**EXOSC1 (Exosome component 1) in Chlorocebus sabaeus**

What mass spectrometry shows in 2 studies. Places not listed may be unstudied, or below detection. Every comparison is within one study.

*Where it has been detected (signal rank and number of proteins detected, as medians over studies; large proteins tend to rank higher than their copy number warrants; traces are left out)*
COS-7 cells — #3500 of 7900 (1 study)
Vero E6 cells (Chlorocebus sabaeus with Severe acute respiratory syndrome coronavirus 2) — #3200 of 6100 (1 study)
Vero E6 cells — #3400 of 6100 (1 study)